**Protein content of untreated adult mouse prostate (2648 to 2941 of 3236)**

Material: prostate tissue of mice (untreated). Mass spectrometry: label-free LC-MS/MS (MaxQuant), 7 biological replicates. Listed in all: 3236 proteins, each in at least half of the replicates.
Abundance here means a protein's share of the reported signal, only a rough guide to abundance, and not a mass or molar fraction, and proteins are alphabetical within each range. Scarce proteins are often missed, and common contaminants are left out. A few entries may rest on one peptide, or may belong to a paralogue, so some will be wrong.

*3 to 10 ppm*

| gene | accession | protein |
| --- | --- | --- |
| Aacs | Q9D2R0 | Acetoacetyl-CoA synthetase |
| Acss2 | Q9QXG4 | Acetyl-coenzyme A synthetase, cytoplasmic |
| Adnp | Q9Z103 | Activity-dependent neuroprotector homeobox protein |
| Afdn | Q9QZQ1 | Afadin |
| Akr1c21 | Q91WR5 | Aldo-keto reductase family 1 member C21 |
| Akt1s1 | Q9D1F4 | Proline-rich AKT1 substrate 1 |
| Arfgef1 | G3X9K3 | Brefeldin A-inhibited guanine nucleotide-exchange protein 1 |
| Armc10 | Q9D0L7 | Armadillo repeat-containing protein 10 |
| Arrdc1 | Q99KN1 | Arrestin domain-containing protein 1 |
| Atg7 | Q9D906 | Ubiquitin-like modifier-activating enzyme ATG7 |
| Atp2a3 | Q64518 | Sarcoplasmic/endoplasmic reticulum calcium ATPase 3 |
| Atp6ap2 | Q9CYN9 | Renin receptor |
| Atxn2l | Q7TQH0 | Ataxin-2-like protein |
| B3gnt7 | Q8K0J2 | UDP-GlcNAc:betaGal beta-1,3-N-acetylglucosaminyltransferase 7 |
| Bak1 | O08734 | Bcl-2 homologous antagonist/killer |
| Bcl2l13 | P59017 | Bcl-2-like protein 13 |
| Calb2 | Q08331 | Calretinin |
| Cap2 | Q9CYT6 | Adenylyl cyclase-associated protein 2 |
| Cask | O70589 | Peripheral plasma membrane protein CASK |
| Cbx5 | Q61686 | Chromobox protein homolog 5 |
| Ccdc80 | Q8R2G6 | Coiled-coil domain-containing protein 80 |
| Cert1 | Q9EQG9 | Ceramide transfer protein |
| Ces2e | Q8BK48 | Pyrethroid hydrolase Ces2e |
| Cnot9 | Q9JKY0 | CCR4-NOT transcription complex subunit 9 |
| Coro1a | O89053 | Coronin-1A |
| Crnkl1 | P63154 | Crooked neck-like protein 1 |
| Cryab | P23927 | Alpha-crystallin B chain |
| Csnk2a2 | O54833 | Casein kinase II subunit alpha' |
| Ctnnbl1 | Q9CWL8 | Beta-catenin-like protein 1 |
| Ctps1 | P70698 | CTP synthase 1 |
| Ctsf | Q9R013 | Cathepsin F |
| Cul5 | Q9D5V5 | Cullin-5 |
| Cxadr | P97792 | Coxsackievirus and adenovirus receptor homolog |
| Dohh | Q99LN9 | Deoxyhypusine hydroxylase |
| Dpp7 | Q9ET22 | Dipeptidyl peptidase 2 |
| Dsg2 | O55111 | Desmoglein-2 |
| Dtymk | P97930 | Thymidylate kinase |
| Dusp23 | Q6NT99 | Dual specificity protein phosphatase 23 |
| Edc4 | Q3UJB9 | Enhancer of mRNA-decapping protein 4 |
| Efemp1 | Q8BPB5 | EGF-containing fibulin-like extracellular matrix protein 1 |
| Eif4e2 | Q8BMB3 | Eukaryotic translation initiation factor 4E type 2 |
| Elovl1 | Q9JLJ5 | Very long chain fatty acid elongase 1 |
| Eps15l1 | Q60902 | Epidermal growth factor receptor substrate 15-like 1 |
| Exoc8 | Q6PGF7 | Exocyst complex component 8 |
| Fam234a | Q8C0Z1 | Protein FAM234A |
| Fam91a1 | Q3UVG3 | Protein FAM91A1 |
| Farp1 | F8VPU2 | FERM, ARHGEF and pleckstrin domain-containing protein 1 |
| Fbln1 | Q08879 | Fibulin-1 |
| Fdxr | Q61578 | NADPH:adrenodoxin oxidoreductase, mitochondrial |
| Fhit | O89106 | Bis(5'-adenosyl)-triphosphatase |
| Fhl3 | Q9R059 | Four and a half LIM domains protein 3 |
| Fkbp15 | Q6P9Q6 | FK506-binding protein 15 |
| Fkbp9 | Q9Z247 | Peptidyl-prolyl cis-trans isomerase FKBP9 |
| Fmo1 | P50285 | Flavin-containing monooxygenase 1 |
| Ghitm | Q91VC9 | Growth hormone-inducible transmembrane protein |
| Gipc1 | Q9Z0G0 | PDZ domain-containing protein GIPC1 |
| Git1 | Q68FF6 | ARF GTPase-activating protein GIT1 |
| Gng10 | Q9CXP8 | Guanine nucleotide-binding protein G(I)/G(S)/G(O) subunit gamma-10 |
| Gopc | Q8BH60 | Golgi-associated PDZ and coiled-coil motif-containing protein |
| Ica1 | P97411 | Islet cell autoantigen 1 |
| Idi1 | P58044 | Isopentenyl-diphosphate Delta-isomerase 1 |
| Igbp1 | Q61249 | Immunoglobulin-binding protein 1 |
| Ipo4 | Q8VI75 | Importin-4 |
| Itih5 | Q8BJD1 | Inter-alpha-trypsin inhibitor heavy chain H5 |
| Kif21a | Q9QXL2 | Kinesin-like protein KIF21A |
| Klc4 | Q9DBS5 | Kinesin light chain 4 |
| Lims2 | Q91XD2 | LIM and senescent cell antigen-like-containing domain protein 2 |
| Lmf2 | Q8C3X8 | Lipase maturation factor 2 |
| Lnpk | Q7TQ95 | Endoplasmic reticulum junction formation protein lunapark |
| Map7 | O88735 | Ensconsin |
| Mapk14 | P47811 | Mitogen-activated protein kinase 14 |
| Mboat7 | Q8CHK3 | Membrane-bound acylglycerophosphatidylinositol O-acyltransferase MBOAT7 |
| Mcu | Q3UMR5 | Calcium uniporter protein, mitochondrial |
| Mecr | Q9DCS3 | Enoyl-[acyl-carrier-protein] reductase, mitochondrial |
| Mmp10 | O55123 | Stromelysin-2 |
| Mpp1 | P70290 | 55 kDa erythrocyte membrane protein |
| Mpv17 | P19258 | Mitochondrial inner membrane protein Mpv17 |
| Muc19 | Q6PZE0 | Mucin-19 |
| Myh3 | P13541 | Myosin-3 |
| Naprt | Q8CC86 | Nicotinate phosphoribosyltransferase |
| Necap2 | Q9D1J1 | Adaptin ear-binding coat-associated protein 2 |
| Nefm | P08553 | Neurofilament medium polypeptide |
| Nemf | Q8CCP0 | Ribosome quality control complex subunit NEMF |
| Ngly1 | Q9JI78 | Peptide-N(4)-(N-acetyl-beta-glucosaminyl)asparagine amidase |
| Nipsnap1 | O55125 | Protein NipSnap homolog 1 |
| Nlrx1 | Q3TL44 | NLR family member X1 |
| Npepl1 | Q6NSR8 | Probable aminopeptidase NPEPL1 |
| Nup98 | Q6PFD9 | Nuclear pore complex protein Nup98-Nup96 |
| Osgep | Q8BWU5 | tRNA N6-adenosine threonylcarbamoyltransferase |
| Otud6b | Q8K2H2 | Deubiquitinase OTUD6B |
| Pacs1 | Q8K212 | Phosphofurin acidic cluster sorting protein 1 |
| Pdcl3 | Q8BVF2 | Phosducin-like protein 3 |
| Pdhx | Q8BKZ9 | Pyruvate dehydrogenase protein X component, mitochondrial |
| Pelo | Q80X73 | Protein pelota homolog |
| Pfkfb4 | Q6DTY7 | 6-phosphofructo-2-kinase/fructose-2,6-bisphosphatase 4 |
| Phyh | O35386 | Phytanoyl-CoA dioxygenase, peroxisomal |
| Pias1 | O88907 | E3 SUMO-protein ligase PIAS1 |
| Pla2g12a | Q9EPR2 | Group XIIA secretory phospholipase A2 |
| Plxnb2 | B2RXS4 | Plexin-B2 |
| Polr2h | Q923G2 | DNA-directed RNA polymerases I, II, and III subunit RPABC3 |
| Ppm1b | P36993 | Protein phosphatase 1B |
| Ppp2r1b | Q7TNP2 | Serine/threonine-protein phosphatase 2A 65 kDa regulatory subunit A beta isoform |
| Ppp2r5c | Q60996 | Serine/threonine-protein phosphatase 2A 56 kDa regulatory subunit gamma isoform |
| Ppp2r5e | Q61151 | Serine/threonine-protein phosphatase 2A 56 kDa regulatory subunit epsilon isoform |
| Ppp3r1 | Q63810 | Calcineurin subunit B type 1 |
| Ppp6r3 | Q922D4 | Serine/threonine-protein phosphatase 6 regulatory subunit 3 |
| Prkaca | P05132 | cAMP-dependent protein kinase catalytic subunit alpha |
| Prmt5 | Q8CIG8 | Protein arginine N-methyltransferase 5 |
| Prpf31 | Q8CCF0 | U4/U6 small nuclear ribonucleoprotein Prp31 |
| Prpf4 | Q9DAW6 | U4/U6 small nuclear ribonucleoprotein Prp4 |
| Prpf6 | Q91YR7 | Pre-mRNA-processing factor 6 |
| Prps2 | Q9CS42 | Ribose-phosphate pyrophosphokinase 2 |
| Ptpn23 | Q6PB44 | Tyrosine-protein phosphatase non-receptor type 23 |
| Pxn | Q8VI36 | Paxillin |
| Qtrt1 | Q9JMA2 | Queuine tRNA-ribosyltransferase catalytic subunit 1 |
| Rab22a | P35285 | Ras-related protein Rab-22A |
| Rabep1 | O35551 | Rab GTPase-binding effector protein 1 |
| Rabgef1 | Q9JM13 | Rab5 GDP/GTP exchange factor |
| Rabggta | Q9JHK4 | Geranylgeranyl transferase type-2 subunit alpha |
| Rad23a | P54726 | UV excision repair protein RAD23 homolog A |
| Raver1 | Q9CW46 | Ribonucleoprotein PTB-binding 1 |
| Rdh13 | Q8CEE7 | Retinol dehydrogenase 13 |
| Rigi | Q6Q899 | Antiviral innate immune response receptor RIG-I |
| Rnf181 | Q9CY62 | E3 ubiquitin-protein ligase RNF181 |
| Rpa1 | Q8VEE4 | Replication protein A 70 kDa DNA-binding subunit |
| Rpp25l | Q99JH1 | Ribonuclease P protein subunit p25-like protein |
| Rufy3 | Q9D394 | Protein RUFY3 |
| Scrib | Q80U72 | Protein scribble homolog |
| Scrn1 | Q9CZC8 | Secernin-1 |
| Septin10 | Q8C650 | Septin-10 |
| Serpina3n | Q91WP6 | Serine protease inhibitor A3N |
| Serpinf2 | Q61247 | Alpha-2-antiplasmin |
| Serping1 | P97290 | Plasma protease C1 inhibitor |
| Shoc2 | O88520 | Leucine-rich repeat protein SHOC-2 |
| Sirt2 | Q8VDQ8 | NAD-dependent protein deacetylase sirtuin-2 |
| Slc30a5 | Q8R4H9 | Proton-coupled zinc antiporter SLC30A5 |
| Slc38a10 | Q5I012 | Solute carrier family 38 member 10 |
| Slc9a1 | Q61165 | Sodium/hydrogen exchanger 1 |
| Smarcd2 | Q99JR8 | SWI/SNF-related matrix-associated actin-dependent regulator of chromatin subfamily D member 2 |
| Snap47 | Q8R570 | Synaptosomal-associated protein 47 |
| Snx27 | Q3UHD6 | Sorting nexin-27 |
| Sod3 | O09164 | Extracellular superoxide dismutase [Cu-Zn] |
| Sqstm1 | Q64337 | Sequestosome-1 |
| Sytl1 | Q99N80 | Synaptotagmin-like protein 1 |
| Tacc2 | Q9JJG0 | Transforming acidic coiled-coil-containing protein 2 |
| Tatdn1 | Q6P8M1 | Deoxyribonuclease TATDN1 |
| Tbc1d8b | A3KGB4 | TBC1 domain family member 8B |
| Thumpd3 | P97770 | tRNA (guanine(6)-N(2))-methyltransferase THUMP3 |
| Tom1l2 | Q5SRX1 | TOM1-like protein 2 |
| Tor1aip2 | Q8BYU6 | Torsin-1A-interacting protein 2 |
| Tpsb2 | P21845 | Tryptase beta-2 |
| Trappc4 | Q9ES56 | Trafficking protein particle complex subunit 4 |
| Treh | Q9JLT2 | Trehalase |
| Tsfm | Q9CZR8 | Elongation factor Ts, mitochondrial |
| Txn2 | P97493 | Thioredoxin, mitochondrial |
| Uap1 | Q91YN5 | UDP-N-acetylhexosamine pyrophosphorylase |
| Ube2g1 | P62254 | Ubiquitin-conjugating enzyme E2 G1 |
| Ube2v2 | Q9D2M8 | Ubiquitin-conjugating enzyme E2 variant 2 |
| Ubqln4 | Q99NB8 | Ubiquilin-4 |
| Ubr4 | A2AN08 | E3 ubiquitin-protein ligase UBR4 |
| Ubxn6 | Q99PL6 | UBX domain-containing protein 6 |
| Ugt1a7 | Q6ZQM8 | UDP-glucuronosyltransferase 1A7 |
| Unc45a | Q99KD5 | Protein unc-45 homolog A |
| Uprt | B1AVZ0 | Uracil phosphoribosyltransferase homolog |
| Vps37a | Q8CHS8 | Vacuolar protein sorting-associated protein 37A |
| Wdr5 | P61965 | WD repeat-containing protein 5 |
| Xpo7 | Q9EPK7 | Exportin-7 |
| Xrcc5 | P27641 | X-ray repair cross-complementing protein 5 |
| Znf185 | Q62394 | Zinc finger protein 185 |
| Znrd2 | P56873 | Protein ZNRD2 |

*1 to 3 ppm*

| gene name | protein id | description |
| --- | --- | --- |
| Acot2 | Q9QYR9 | Acyl-coenzyme A thioesterase 2, mitochondrial |
| Ago2 | Q8CJG0 | Protein argonaute-2 |
| Akt1 | P31750 | RAC-alpha serine/threonine-protein kinase |
| Arfgap1 | Q9EPJ9 | ADP-ribosylation factor GTPase-activating protein 1 |
| Arhgef10l | A2AWP8 | Rho guanine nucleotide exchange factor 10-like protein |
| Babam2 | Q8K3W0 | BRISC and BRCA1-A complex member 2 |
| Bag5 | Q8CI32 | BAG family molecular chaperone regulator 5 |
| Birc6 | O88738 | Dual E2 ubiquitin-conjugating enzyme/E3 ubiquitin-protein ligase BIRC6 |
| Bloc1s1 | O55102 | Biogenesis of lysosome-related organelles complex 1 subunit 1 |
| Ca1 | P13634 | Carbonic anhydrase 1 |
| Cant1 | Q8VCF1 | Soluble calcium-activated nucleotidase 1 |
| Carmil1 | Q6EDY6 | F-actin-uncapping protein LRRC16A |
| Cfh | P06909 | Complement factor H |
| Ciao1 | Q99KN2 | Probable cytosolic iron-sulfur protein assembly protein CIAO1 |
| Cog3 | Q8CI04 | Conserved oligomeric Golgi complex subunit 3 |
| Commd9 | Q8K2Q0 | COMM domain-containing protein 9 |
| Cpsf3 | Q9QXK7 | Cleavage and polyadenylation specificity factor subunit 3 |
| Crat | P47934 | Carnitine O-acetyltransferase |
| Cul4a | Q3TCH7 | Cullin-4A |
| Ddx3y | Q62095 | ATP-dependent RNA helicase DDX3Y |
| Ddx42 | Q810A7 | ATP-dependent RNA helicase DDX42 |
| Dhdh | Q9DBB8 | Trans-1,2-dihydrobenzene-1,2-diol dehydrogenase |
| Diaph1 | O08808 | Protein diaphanous homolog 1 |
| Dnajb2 | Q9QYI5 | DnaJ homolog subfamily B member 2 |
| Dus3l | Q91XI1 | tRNA-dihydrouridine(47) synthase [NAD(P)(+)]-like |
| Edem3 | Q2HXL6 | ER degradation-enhancing alpha-mannosidase-like protein 3 |
| Eipr1 | Q8K0G5 | EARP and GARP complex-interacting protein 1 |
| Elovl5 | Q8BHI7 | Very long chain fatty acid elongase 5 |
| Endog | O08600 | Endonuclease G, mitochondrial |
| Epb41l1 | Q9Z2H5 | Band 4.1-like protein 1 |
| Exoc4 | O35382 | Exocyst complex component 4 |
| Fam120c | Q8C3F2 | Constitutive coactivator of PPAR-gamma-like protein 2 |
| Gstm7 | Q80W21 | Glutathione S-transferase Mu 7 |
| Gtf2ird1 | Q9JI57 | General transcription factor II-I repeat domain-containing protein 1 |
| Hbs1l | Q69ZS7 | HBS1-like protein |
| Hdhd3 | Q9CYW4 | Haloacid dehalogenase-like hydrolase domain-containing protein 3 |
| Hdhd5 | Q91WM2 | Haloacid dehalogenase-like hydrolase domain-containing 5 |
| Hsdl1 | Q8BTX9 | Inactive hydroxysteroid dehydrogenase-like protein 1 |
| Igf2r | Q07113 | Cation-independent mannose-6-phosphate receptor |
| Itgb4 | A2A863 | Integrin beta-4 |
| Itih2 | Q61703 | Inter-alpha-trypsin inhibitor heavy chain H2 |
| Itpk1 | Q8BYN3 | Inositol-tetrakisphosphate 1-kinase |
| Lactb | Q9EP89 | Serine beta-lactamase-like protein LACTB, mitochondrial |
| Larp7 | Q05CL8 | La-related protein 7 |
| Lgsn | Q8CIX8 | Lengsin |
| Lnpep | Q8C129 | Leucyl-cystinyl aminopeptidase |
| Lpcat2 | Q8BYI6 | Lysophosphatidylcholine acyltransferase 2 |
| Macf1 | Q9QXZ0 | Microtubule-actin cross-linking factor 1, isoforms 1/2/3/4 |
| Mcat | Q8R3F5 | Malonyl-CoA-acyl carrier protein transacylase, mitochondrial |
| Mms19 | Q9D071 | MMS19 nucleotide excision repair protein homolog |
| Mprip | P97434 | Myosin phosphatase Rho-interacting protein |
| Mrc1 | Q61830 | Macrophage mannose receptor 1 |
| Mrpl23 | O35972 | Large ribosomal subunit protein uL23m |
| Mrpl49 | Q9CQ40 | Large ribosomal subunit protein mL49 |
| mt-Nd2 | P03893 | NADH-ubiquinone oxidoreductase chain 2 |
| Myef2 | Q8C854 | Myelin expression factor 2 |
| Myh10 | Q61879 | Myosin-10 |
| Myoz1 | Q9JK37 | Myozenin-1 |
| Nck1 | Q99M51 | SH2/SH3 adapter protein Nck1 |
| Nelfcd | Q922L6 | Negative elongation factor D |
| Nhlrc2 | Q8BZW8 | NHL repeat-containing protein 2 |
| Nhlrc3 | Q8CCH2 | NHL repeat-containing protein 3 |
| Nmi | O35309 | N-myc-interactor |
| Oard1 | Q8R5F3 | ADP-ribose glycohydrolase OARD1 |
| Olfml3 | Q8BK62 | Olfactomedin-like protein 3 |
| Oxnad1 | Q8VE38 | Oxidoreductase NAD-binding domain-containing protein 1 |
| Oxr1 | Q4KMM3 | Oxidation resistance protein 1 |
| Pde12 | Q3TIU4 | 2',5'-phosphodiesterase 12 |
| Pdk1 | Q8BFP9 | [Pyruvate dehydrogenase (acetyl-transferring)] kinase isozyme 1, mitochondrial |
| Pdk2 | Q9JK42 | [Pyruvate dehydrogenase (acetyl-transferring)] kinase isozyme 2, mitochondrial |
| Pdk3 | Q922H2 | [Pyruvate dehydrogenase (acetyl-transferring)] kinase isozyme 3, mitochondrial |
| Pgam5 | Q8BX10 | Serine/threonine-protein phosphatase PGAM5, mitochondrial |
| Pi4ka | E9Q3L2 | Phosphatidylinositol 4-kinase alpha |
| Pnkp | Q9JLV6 | Bifunctional polynucleotide phosphatase/kinase |
| Ppcdc | Q8BZB2 | Phosphopantothenoylcysteine decarboxylase |
| Ppie | Q9QZH3 | Peptidyl-prolyl cis-trans isomerase E |
| Ppp1r12c | Q3UMT1 | Protein phosphatase 1 regulatory subunit 12C |
| Ppp1r21 | Q3TDD9 | Protein phosphatase 1 regulatory subunit 21 |
| Ppp2r5a | Q6PD03 | Serine/threonine-protein phosphatase 2A 56 kDa regulatory subunit alpha isoform |
| Prkcb | P68404 | Protein kinase C beta type |
| Prpsap2 | Q8R574 | Phosphoribosyl pyrophosphate synthase-associated protein 2 |
| Psmb8 | P28063 | Proteasome subunit beta type-8 |
| Q80WR5 | Q80WR5 | UPF0688 protein C1orf174 homolog |
| Rac2 | Q05144 | Ras-related C3 botulinum toxin substrate 2 |
| Rbm10 | Q99KG3 | RNA-binding protein 10 |
| Rbpms | Q9WVB0 | RNA-binding protein with multiple splicing |
| Rdh14 | Q9ERI6 | Retinol dehydrogenase 14 |
| Relch | Q148V7 | RAB11-binding protein RELCH |
| Reps1 | O54916 | RalBP1-associated Eps domain-containing protein 1 |
| Rhot1 | Q8BG51 | Mitochondrial Rho GTPase 1 |
| RO60 | O08848 | RNA-binding protein Ro60 |
| Rpl7l1 | Q9D8M4 | Large ribosomal subunit protein uL30-like 1 |
| RtcA | Q9D7H3 | RNA 3'-terminal phosphate cyclase |
| Sap18 | O55128 | Histone deacetylase complex subunit SAP18 |
| Scyl1 | Q9EQC5 | N-terminal kinase-like protein |
| Sec14l4 | Q8R0F9 | SEC14-like protein 4 |
| Seh1l | Q8R2U0 | Nucleoporin SEH1 |
| Sntb1 | Q99L88 | Beta-1-syntrophin |
| Srrm1 | Q52KI8 | Serine/arginine repetitive matrix protein 1 |
| Stat1 | P42225 | Signal transducer and activator of transcription 1 |
| Sun2 | Q8BJS4 | SUN domain-containing protein 2 |
| Surf6 | P70279 | Surfeit locus protein 6 |
| Swap70 | Q6A028 | Switch-associated protein 70 |
| Tax1bp1 | Q3UKC1 | Tax1-binding protein 1 homolog |
| Tm9sf1 | Q9DBU0 | Transmembrane 9 superfamily member 1 |
| Tmtc3 | Q8BRH0 | Protein O-mannosyl-transferase TMTC3 |
| Tnpo3 | Q6P2B1 | Transportin-3 |
| Trim65 | Q8BFW4 | E3 ubiquitin-protein ligase TRIM65 |
| Tuba8 | Q9JJZ2 | Tubulin alpha-8 chain |
| Tusc3 | Q8BTV1 | Dolichyl-diphosphooligosaccharide--protein glycosyltransferase subunit TUSC3 |
| Tut7 | Q5BLK4 | Terminal uridylyltransferase 7 |
| Txnrd2 | Q9JLT4 | Thioredoxin reductase 2, mitochondrial |
| Uba6 | Q8C7R4 | Ubiquitin-like modifier-activating enzyme 6 |
| Ubap2 | Q91VX2 | Ubiquitin-associated protein 2 |
| Ube3c | Q80U95 | Ubiquitin-protein ligase E3C |
| Usp7 | Q6A4J8 | Ubiquitin carboxyl-terminal hydrolase 7 |
| Vma22 | Q8VE99 | Vacuolar ATPase assembly protein VMA22 |
| Washc3 | Q9CR27 | WASH complex subunit 3 |
| Wasl | Q91YD9 | Actin nucleation-promoting factor WASL |
| Wdr11 | Q8K1X1 | WD repeat-containing protein 11 |
| Xpo5 | Q924C1 | Exportin-5 |
| Xxylt1 | Q3U4G3 | Xyloside xylosyltransferase 1 |
| Zc3hav1 | Q3UPF5 | Zinc finger CCCH-type antiviral protein 1 |
| Zzef1 | Q5SSH7 | Zinc finger ZZ-type and EF-hand domain-containing protein 1 |